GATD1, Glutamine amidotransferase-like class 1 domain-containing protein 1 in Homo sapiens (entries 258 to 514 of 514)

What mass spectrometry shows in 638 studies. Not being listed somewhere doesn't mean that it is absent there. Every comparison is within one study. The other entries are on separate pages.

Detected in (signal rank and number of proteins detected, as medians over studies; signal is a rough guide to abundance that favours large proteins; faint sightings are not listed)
• MelJuSo cells  #3400 of 6700 (1 study)
• rectal cancer  #2600 of 4000 (1 study)
• hepatic stellate cells  #3300 of 6400 (1 study)
• A549 cells (Homo sapiens with Influenza B virus)  #3100 of 5300 (1 study)
• kidney cortex  #3300 of 6200 (1 study)
• Huh7 xenograft tumor (Homo sapiens with Mus musculus)  #2800 of 4400 (1 study)
• colon mucosa  #3000 of 4900 (1 study)
• heart left ventricle  #3500 of 6800 (2 studies, 2900 to 4000)
• AC16 cells  #3400 of 6500 (2 studies, 2400 to 4400)
• SKOV3-IP1 cells  #3400 of 6300 (1 study)
• A549 cells (Homo sapiens with Severe acute respiratory syndrome coronavirus 2)  #3300 of 6000 (2 studies, 2700 to 3900)
• GAMG cells  #3500 of 7000 (2 studies, 3200 to 3900)
• low-grade serous ovarian carcinoma cell lines  #3100 of 5500 (1 study)
• colorectal cancer organoids  #3400 of 6400 (1 study)
• 1321N1 cells  #4400 of 11000 (1 study)
• right atrial appendage  #2700 of 3900 (1 study)
• Caco-2 cells (Homo sapiens with Severe acute respiratory syndrome coronavirus 2)  #3300 of 6100 (2 studies, 2000 to 4600)
• U2OS cells  #3500 of 6700 (11 studies, middle half 2700 to 3700)
• HCT116 cells  #3500 of 6700 (13 studies, middle half 3400 to 4600)
• glioma stem cells  #4000 of 8500 (2 studies, 3400 to 4500)
• MDA-MB-415 cells  #2700 of 4000 (1 study)
• KM12C cells  #3500 of 6800 (1 study)
• TT cells  #3900 of 8100 (1 study)
• A2780 cells  #3700 of 7300 (3 studies, 1200 to 4100)
• EOL-1 cells  #3300 of 5900 (1 study)
• HaCaT cells  #4100 of 9000 (2 studies, 3900 to 4300)
• brainstem  #2700 of 4000 (1 study)
• choroid plexus organoids  #3400 of 6300 (1 study)
• fibroblasts  #3600 of 6800 (5 studies, 2000 to 4900)
• A549 cells  #3700 of 7400 (16 studies, middle half 3100 to 4200)
• liver metastasis  #3600 of 7000 (1 study)
• AsPC-1 cells  #2700 of 4000 (1 study)
• DLD-1 cells  #2800 of 4200 (8 studies, middle half 2500 to 3300)
• ME-1 cells  #3300 of 5800 (1 study)
• prostate cancer cells  #4300 of 9600 (1 study)
• neural stem cells  #4000 of 8400 (2 studies, 3200 to 4800)
• cardiac fibroblasts  #2800 of 3900 (1 study)
• memory T cells  #3300 of 5500 (1 study)
• carotid atherosclerotic plaque  #2900 of 4400 (1 study)
• hESC-derived organoids  #3800 of 7200 (1 study)
• HUVEC-CS cells  #3400 of 5900 (1 study)
• LS180 cells  #4600 of 11000 (1 study)
• acute myeloid leukemia cells  #2900 of 4300 (1 study)
• AMO-1 cells  #3200 of 5300 (1 study)
• endothelial cells  #2900 of 4300 (1 study)
• melanoma  #3800 of 7300 (3 studies, 2500 to 3900)
• myocardium  #3500 of 6000 (1 study)
• Caco-2 cells  #3700 of 6800 (3 studies, 2100 to 4500)
• left atrium  #3300 of 5300 (1 study)
• blastocyst  #3400 of 5800 (1 study)
• KG-1a cells  #3500 of 6000 (1 study)
• 2-cell embryo  #3500 of 6100 (1 study)
• OCI-AML5 cells  #3500 of 5900 (1 study)
• SD-1 cells  #3400 of 5700 (1 study)
• Ewing sarcoma cells  #3900 of 7300 (1 study)
• A-498 cells  #3900 of 7400 (1 study)
• cortical organoids  #3200 of 4900 (3 studies, 1800 to 3400)
• MDA-MB-468 cells  #4700 of 11000 (1 study)
• white matter  #3300 of 5200 (2 studies, 1800 to 4800)
• RKO cells  #3500 of 5900 (3 studies, 2500 to 4400)
• SaOS-2 cells  #3900 of 7000 (1 study)
• KURAMOCHI cells  #3300 of 5100 (1 study)
• dermal lymphatic endothelial cells  #3200 of 4600 (1 study)
• UT-7 cells  #3600 of 5900 (1 study)
• TIG-3 cells  #3800 of 6700 (1 study)
• 293T cells (Homo sapiens with Severe acute respiratory syndrome coronavirus 2)  #4100 of 7600 (1 study)
• colon  #3600 of 5800 (2 studies, 3000 to 4100)
• A375R cells  #3500 of 5600 (1 study)
• cardiac organoids  #3400 of 5200 (2 studies, 2700 to 4000)
• right atrium  #3400 of 5200 (2 studies, 3300 to 3500)
• MOLM-13 cells  #3600 of 5800 (3 studies, 2200 to 3700)
• 293T cells  #4100 of 7600 (1 study)
• LX-2 cells  #4000 of 7300 (2 studies, 3300 to 4700)
• lentoid bodies  #4400 of 8700 (1 study)
• HT-1080 cells  #4300 of 8200 (3 studies, 2600 to 5000)
• dermal microvascular endothelial cells  #3900 of 6700 (2 studies, 3500 to 4200)
• HEK293T cells (Homo sapiens with Severe acute respiratory syndrome coronavirus 2)  #3400 of 5200 (1 study)
• CD34+ hematopoietic stem/progenitor cells  #4000 of 7000 (1 study)
• induced hepatocytes  #3600 of 5900 (1 study)
• U251 cells  #3900 of 6600 (2 studies, 3300 to 4400)
• renal proximal tubular epithelial cells (Homo sapiens with BK polyomavirus)  #4100 of 7500 (1 study)
• SH-SY5Y cells  #4100 of 7500 (8 studies, middle half 3500 to 4800)
• ML-2 cells  #3600 of 5800 (1 study)
• MCF10A cells  #4100 of 7300 (4 studies, 2700 to 4800)
• pericytes  #3900 of 6500 (1 study)
• Calu-3 cells  #4100 of 7400 (2 studies, 3300 to 5000)
• kidney tubular epithelial cells  #4600 of 9200 (1 study)
• A549-ACE2 cells (Homo sapiens with Severe acute respiratory syndrome-related coronavirus)  #3600 of 5700 (1 study)
• KM12SM cells  #3900 of 6700 (1 study)
• JeKo-1 cells  #3600 of 5500 (1 study)
• LS1034 cells  #4300 of 7900 (1 study)
• renal proximal tubular epithelial cells  #4200 of 7500 (1 study)
• peripheral blood leukemia cells  #3600 of 5700 (2 studies, 3500 to 3800)
• urothelial cells  #4200 of 7500 (1 study)
• PLB-985 cells  #3700 of 5900 (1 study)
• urothelial cells (Homo sapiens with BK polyomavirus)  #4200 of 7500 (1 study)
• A549-ACE2 cells (Homo sapiens with Severe acute respiratory syndrome coronavirus 2)  #3600 of 5400 (2 studies, 3400 to 3700)
• ARPE-19 cells  #3900 of 6600 (2 studies, 2900 to 5000)
• OVSAHO cells  #3400 of 5000 (1 study)
• KG-1 cells  #3800 of 6000 (1 study)
• iPSC-derived neuronal cells  #4300 of 7600 (1 study)
• Hs 578T cells  #3600 of 5500 (1 study)
• OVCAR-8 cells  #3900 of 6300 (2 studies, 3900 to 4000)
• CD4+CCR6+ T cells  #3500 of 5000 (1 study)
• OCI-AML2 cells  #3900 of 6100 (1 study)
• SIG-M5 cells  #3800 of 5800 (1 study)
• pericytes (Homo sapiens with Human immunodeficiency virus 1 with Severe acute respiratory syndrome coronavirus 2)  #4000 of 6500 (1 study)
• LP-1 cells  #4500 of 8100 (1 study)
• RS4;11 cells  #3800 of 5800 (1 study)
• SK-MEL-2 cells  #4100 of 6600 (1 study)
• A549-ACE2 cells  #3700 of 5400 (2 studies, 3600 to 3800)
• craniopharyngioma  #3600 of 5300 (1 study)
• iPSC-derived neural cells  #4600 of 8300 (1 study)
• SU.86.86 cells  #4500 of 7900 (1 study)
• NCI-H292 cells  #3900 of 6000 (1 study)
• SCaBER cells  #3700 of 5400 (1 study)
• retinal pigment epithelium  #4300 of 7100 (1 study)
• placenta barrier model  #4300 of 7000 (1 study)
• 22Rv1 cells  #3900 of 6000 (5 studies, 2300 to 4100)
• skin tumor  #4100 of 6500 (1 study)
• peripheral blood AML blasts  #3800 of 5500 (1 study)
• tumor pericytes  #3800 of 5600 (1 study)
• pericytes (Homo sapiens with Severe acute respiratory syndrome coronavirus 2)  #4100 of 6500 (1 study)
• colon organoids  #4400 of 7500 (1 study)
• testis  #3900 of 5700 (1 study)
• Kasumi-1 cells  #4000 of 5900 (1 study)
• liver sinusoidal endothelial cells  #4300 of 6800 (1 study)
• Huh7 cells (Homo sapiens with Severe acute respiratory syndrome coronavirus 2)  #4500 of 7600 (1 study)
• Merkel cell carcinoma xenograft tumor (Homo sapiens with Mus musculus)  #5400 of 11000 (1 study)
• U937 cells  #4000 of 5800 (3 studies, 3100 to 4400)
• Mono-Mac-6 cells  #4000 of 6000 (1 study)
• DKFZ-BT66 cells  #3900 of 5700 (1 study)
• VL-17A cells  #4100 of 6100 (1 study)
• LPS141 cells  #4700 of 8200 (1 study)
• neural progenitor cells  #4500 of 7300 (3 studies, 2300 to 5100)
• SEM cells  #4700 of 8100 (1 study)
• Ramos cells  #4300 of 6600 (1 study)
• NB4 cells  #4100 of 6000 (1 study)
• Calu-3 cells (Homo sapiens with Severe acute respiratory syndrome coronavirus 2)  #4600 of 7400 (3 studies, 2800 to 5000)
• SET-2 cells  #4100 of 5900 (1 study)
• NALM-6 cells  #4800 of 8100 (1 study)
• Huh7 cells  #4800 of 7900 (4 studies, 2000 to 6000)
• embryonic stem cells  #5100 of 9000 (3 studies, 4100 to 5700)
• trophectoderm-like cells  #5000 of 8600 (1 study)
• foreskin fibroblasts  #4700 of 7200 (1 study)
• T-ALL cells  #4800 of 7500 (1 study)
• NCI-H2030 cells  #4900 of 7900 (1 study)
• Hep3B2.1-7 cells  #4500 of 6600 (1 study)
• iPSC-derived cardiac cells  #4600 of 6800 (1 study)
• synovial membrane  #4700 of 7000 (1 study)
• cultured breast cell line  #4700 of 6900 (1 study)
• fibroblasts (Homo sapiens with human cytomegalovirus)  #4600 of 6600 (1 study)
• embryoid bodies  #5600 of 9500 (1 study)
• D283 Med cells  #5600 of 9600 (1 study)
• fibroblasts (Homo sapiens with Murine respirovirus)  #4900 of 7300 (1 study)
• WM239A cells  #4900 of 7200 (1 study)
• BE(2)-C cells  #5200 of 7400 (1 study)
• KYSE-270 cells  #5500 of 8300 (1 study)
• NCI-H1975 cells  #5500 of 7900 (1 study)

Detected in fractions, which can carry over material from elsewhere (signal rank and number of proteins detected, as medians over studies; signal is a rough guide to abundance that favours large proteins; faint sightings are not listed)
• IMR-90 cells, insoluble fraction  #1300 of 7300 (1 study)
• engineered vascular tissue, ECM-enriched extract (guanidine)  #1900 of 7800 (1 study)
• engineered vascular tissue, soluble extract  #2200 of 8100 (1 study)

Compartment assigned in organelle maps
• cytosol (UniProt gives secreted and early endosome)  SGBS adipocytes

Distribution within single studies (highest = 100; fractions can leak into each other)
• haematopoietic and lymphoid cancer cell lines 100, pleura cancer cell lines 77, thyroid cancer cells 74, urinary tract cancer cells 72, down to upper aerodigestive tract cancer cell lines 39
• HCC2157 cells 100, MDA-MB-453 cells 75, HCC1599 cells 64, MDA-MB-231 cells 58, down to BT-549 cells 37
• HT-29 cells 100, induced pluripotent stem cells 23, RKO cells 16
• SKM-1 cells 100, MM1 cells 87, OCI-AML3 cells 67, PL-21 cells 60, down to HEL92.1.7 cells 27
• SH-4 cells 100, G-361 cells 96, SK-MEL-1 cells 76, RPMI-7951 cells 59, down to SK-MEL-3 cells 50
• COR-L24 cells 100, TT cells 59, SU.86.86 cells 42, KYSE-270 cells 20
• SNU-387 cells 100, HLE cells 95, HLF cells 95, HuH-1 cells 84, down to Huh7 cells 46
• SK-MEL-147 cells 100, SK-MEL-2 cells 55, BLM cells 54, A431 cells 39, down to NCI-H1975 cells 9
• SW1990 cells 100, HPAC cells 4, AsPC-1 cells 3, PANC-1 cells 3, down to MIA PaCa-2 cells 1
• SNU-387 cells 100, PH5CH-LTm cells 99, HLE cells 97, HLF cells 96, down to Huh7 cells 46

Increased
• human A1847 ovarian cancer cells; dBET6-resistant vs parental: 2.1-fold (n=4)
• human Calu-3 cells; SARS-CoV-2 infection (24 h) vs mock: 1.5-fold (n=3)
• engineered cardiac microtissues from human embryonic stem cell-derived cardiomyocytes and fibroblasts; hESC-macrophage engraftment vs no macrophages, day 3: 2.1-fold (n=7)
• human cerebral organoids derived from stem cells; day 43 vs day 0 of differentiation: 1.5-fold (n=4)
• human cerebral organoids derived from stem cells; day 70 vs day 0 of differentiation: 2-fold (n=4)
• human cerebral organoids derived from stem cells; day 120 vs day 0 of differentiation: 2.2-fold (n=4)
• 10-week cortical organoids differentiated from human induced pluripotent stem cells vs human induced pluripotent stem cells (UCLiOO017-A-1 line); cortical organoids (IDMA medium) vs undifferentiated iPSCs: 11-fold (n=3)
• 10-week cortical organoids differentiated from human induced pluripotent stem cells vs human induced pluripotent stem cells (UCLiOO017-A-1 line); cortical organoids (BrainPhys medium) vs undifferentiated iPSCs: 5-fold (n=3)
• cultured human cells; FBL knockdown vs scrambled control, 96 h: 1.4-fold (n=3)
• human neocortex-derived neuroepithelial stem cell cultures; 30 days of differentiation vs undifferentiated stem cells: 1.8-fold (n=3)
• human neocortex-derived neuroepithelial stem cell cultures; 60 days of differentiation vs undifferentiated stem cells: 1.7-fold (n=3)
• human neocortex-derived neuroepithelial stem cell cultures; 90 days of differentiation vs undifferentiated stem cells: 2-fold (n=3)
• human neocortex-derived neuroepithelial stem cell cultures; 120 days of differentiation vs undifferentiated stem cells: 2-fold (n=2)
• human HCT116 cells with auxin-inducible degron-tagged UPF1; auxin-induced UPF1 depletion (15 h) vs DMSO: 1.5-fold (n=5)
• human HCT116 cells with auxin-inducible degron-tagged UPF1; auxin-induced UPF1 depletion (18 h) vs DMSO: 1.5-fold (n=5)
• human HL-60 clone 15 cells; sodium butyrate plus IL-5 (5 days) vs undifferentiated: 1.9-fold (n=4)
• human hTERT RPE-1 retinal pigment epithelial cells; ionizing radiation-induced senescence vs proliferating cells: 1.6-fold (n=4)
• NP-40-insoluble fraction of human IMR90 lung fibroblasts; replicative senescent vs proliferative: 1.5-fold (n=4)
• induced hepatocytes differentiated from human iPSCs in culture vs human induced pluripotent stem cells; induced hepatocytes vs iPSCs, both control: 1.8-fold (n=5)
• human hiPSC-derived Ngn2-induced neurons vs human hiPSCs; Ngn2-induced neurons (18 days) vs hiPSCs: 24-fold (n=2)
• H9 human embryonic stem cells differentiating into induced neurons by NGN2 induction; day 4 vs day 0 of neuronal differentiation: 1.5-fold (n=2)
• H9 human embryonic stem cells differentiating into induced neurons by NGN2 induction; day 6 vs day 0 of neuronal differentiation: 1.6-fold (n=2)
• H9 human embryonic stem cells differentiating into induced neurons by NGN2 induction; day 8 vs day 0 of neuronal differentiation: 1.8-fold (n=2)
• H9 human embryonic stem cells differentiating into induced neurons by NGN2 induction; day 10 vs day 0 of neuronal differentiation: 2.1-fold (n=2)
• H9 human embryonic stem cells differentiating into induced neurons by NGN2 induction; day 12 vs day 0 of neuronal differentiation: 2.1-fold (n=2)
• human iPSC-derived NGN2-induced glial-free excitatory neurons (igNeurons) differentiated from iPSCs; 9 days of differentiation vs undifferentiated iPSCs: 2.3-fold (n=3)
• human iPSC-derived NGN2-induced glial-free excitatory neurons (igNeurons) differentiated from iPSCs; day 40 neurons vs undifferentiated iPSCs: 3.6-fold (n=3)
• human iPSC-derived cells carrying doxycycline-inducible NGN2, cultured feeder-free; day 7 of neuronal induction vs undifferentiated iPSCs: 3.2-fold (n=3)
• human iPSC-derived cells carrying doxycycline-inducible NGN2, cultured feeder-free; day 14 of neuronal induction vs undifferentiated iPSCs: 3.1-fold (n=3)
• human iPSC-derived endothelial cells vs human induced pluripotent stem cells; iPSC-derived endothelial cells (day 21) vs undifferentiated iPSCs: 2.5-fold (n=3)
• human induced pluripotent stem cells differentiated into keratinocytes in culture; day 17 of differentiation vs day 0: 2.5-fold (n=5)
• human KOLF2.1J iPSCs differentiated into neurons in culture; day 10 of neuronal differentiation vs undifferentiated iPSCs: 2.2-fold (n=5)
• human KOLF2.1J iPSCs differentiated into neurons in culture; day 14 of neuronal differentiation vs undifferentiated iPSCs: 3-fold (n=5)
• human KOLF2.1J iPSCs differentiated into neurons in culture; day 21 of neuronal differentiation vs undifferentiated iPSCs: 3-fold (n=5)
• human KOLF2.1J iPSCs differentiated into neurons in culture; day 28 of neuronal differentiation vs undifferentiated iPSCs: 2.9-fold (n=5)
• human LUHMES cells differentiated towards neurons in culture; day 15 of differentiation vs day 0, wild type: 2.7-fold (n=3)
• human MCF7 breast cancer cells; STARD7 shRNA knockdown vs control shRNA: 1.9-fold (n=3)
• human MDA-MB-231 triple-negative breast cancer cells; cisplatin-resistant vs cisplatin-sensitive: 3-fold (n=3)
• human MDA-MB-231 triple-negative breast cancer cells; radioresistant vs parental (radiosensitive): 2.3-fold (n=3)
• primary human myotubes differentiated in culture from skeletal muscle myoblasts in serum-free medium; IGF1 supplementation vs none, day 3 of differentiation: 1.6-fold (n=4)
• primary human myotubes differentiated in culture from skeletal muscle myoblasts in serum-free medium; day 10 vs day 1 of differentiation, without IGF1: 1.8-fold (n=4)
• primary human myotubes differentiated in culture from skeletal muscle myoblasts in serum-free medium; day 10 vs day 1 of differentiation, with IGF1: 1.6-fold (n=4)
• human ReNcell neural stem cells differentiated into neurons; day 8 vs day 0 of neuronal induction, 2D culture: 1.8-fold (n=2)
• human ReNcell neural stem cells differentiated into neurons; day 18 vs day 0 of neuronal induction, 2D culture: 1.8-fold (n=2)
• human SH-SY5Y neuroblastoma cells; differentiated vs undifferentiated, wild type: 1.9-fold (n=3)
• human SKBR3 cells; 10-fold excess cysteine vs complete medium (24 h): 1.8-fold (n=3)
• sonicate fluid from arthroplasty components removed at revision surgery from people; periprosthetic joint infection vs non-infectious arthroplasty failure: 1.8-fold (n=24)
• post-mortem middle temporal lobe grey matter from human donors; early-onset Alzheimer's disease vs age-matched cognitively unimpaired younger controls: 1.8-fold (n=11)
• human U937 promonocytic cells; DON plus prostratin vs untreated: 1.3-fold (n=3)
• human WaGa Merkel cell carcinoma cells; TA shRNA knockdown vs wild type (10 days): 1.6-fold (n=3)

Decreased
• human 22Rv1 prostate cancer cells vs human RWPE-1 benign prostate epithelial cells; 22Rv1 prostate cancer cells vs benign RWPE-1 cells, both in MEM: 1.5-fold (n=3)
• human A549 cells; PR8 wild-type influenza A virus infection vs mock: quantified only in mock (n=6)
• primary B cells isolated from human peripheral blood and cultured; EBV infection (2 days) vs uninfected: 1.5-fold (n=3)
• primary B cells isolated from human peripheral blood and cultured; EBV infection (4 days) vs uninfected: 2.1-fold (n=3)
• primary B cells isolated from human peripheral blood and cultured; EBV infection (7 days) vs uninfected: 1.8-fold (n=3)
• primary B cells isolated from human peripheral blood and cultured; EBV infection (14 days) vs uninfected: 1.7-fold (n=3)
• primary B cells isolated from human peripheral blood and cultured; EBV infection (28 days) vs uninfected: 1.8-fold (n=3)
• sorted CD14++CD16- classical blood monocytes of adults; ARDS vs healthy control: 2.5-fold (n=4)
• human HCT116 colorectal cancer cells; CSC-enriched spheroids in serum-free 3D culture vs adherent parental cells in serum-containing medium: quantified only in parental adherent (n=3)
• human FreeStyle 293-F (HEK293) suspension cells; AAV5 triple transfection (72 h) vs mock transfection: 2.1-fold (n=3)
• human induced pluripotent stem cells 201B7 vs human dermal fibroblasts HDF1388 in culture; iPSC 201B7 vs parental dermal fibroblasts: 15-fold (n=3)
• human Ff-I01 iPSCs differentiated into hepatocyte-like cells in 2D culture; day 4 of differentiation vs day 0 iPSCs: 1.5-fold (n=2)
• human Ff-I01 iPSCs differentiated into hepatocyte-like cells in 2D culture; day 7 of differentiation vs day 0 iPSCs: 2-fold (n=3)
• human Ff-I01 iPSCs differentiated into hepatocyte-like cells in 2D culture; day 9 of differentiation vs day 0 iPSCs: 1.7-fold (n=3)
• human Ff-I01 iPSCs differentiated into hepatocyte-like cells in 2D culture; day 11 of differentiation vs day 0 iPSCs: 1.3-fold (n=3)
• human MM.1S multiple myeloma cells; E14 (1 µM, 18 h) vs DMSO: 1.6-fold (n=4)
• in vitro polarized macrophages derived from blood monocytes of healthy donors; M1 polarization (LPS + IFN-gamma) vs M2 polarization (IL-4 + IL-13): 2-fold (n=3)
• human RWPE-1 benign prostate epithelial cells; KSFM vs MEM culture medium in RWPE-1 cells: 1.5-fold (n=3)
• human naive pluripotent stem cells differentiated in 2D culture toward trophectoderm; 2% DMSO vs N2B27 medium without DMSO: 1.7-fold
• human U251 glioblastoma cells under continuous temozolomide treatment; temozolomide for 6 days vs untreated: 2-fold (n=5)
• human U251 glioblastoma cells under continuous temozolomide treatment; temozolomide for 10 days vs untreated: 1.6-fold (n=5)
• tissue-engineered human veins; reconditioning with whole blood vs decellularized: 1.4-fold (n=15)

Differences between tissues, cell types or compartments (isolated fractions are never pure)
• Homo sapiens CD4+ T cells; nucleus vs cytosol, resting cells: 2.9-fold lower (n=3)
• Homo sapiens CD4+ T cells; membrane/organelle fraction vs cytosol, resting cells: 2.2-fold lower (n=3)
• cortical brain tissue of healthy adult humans; isolated cerebral vessels vs bulk cortical tissue: 1.9-fold lower (n=4)
• Homo sapiens; foreskin fibroblasts vs H9 embryonic stem cells: 1.5-fold higher (n=3)
• Homo sapiens; foreskin fibroblasts vs HS980 embryonic stem cells: 1.3-fold higher (n=3)
• Homo sapiens; hepatic stellate cells vs hepatocytes: quantified only in Stellate cells (n=3)
• Homo sapiens; HT-29 cells vs iPSCs: 4.3-fold higher (n=3)
• Homo sapiens; HUVECs vs iPSCs: 3.1-fold higher (n=3)
• human neural stem cells; nucleus vs whole cell input: 1.6-fold lower (n=4)
• human neural stem cells; nucleus vs cytosol: 1.9-fold lower (n=4)
• Homo sapiens; hSYN1::dTomato+ neurons vs SOX2::EGFP+ progenitors at day 120: 1.3-fold higher (n=3)
• Homo sapiens; islets vs exocrine tissue, non-pregnant: 2-fold higher (n=6)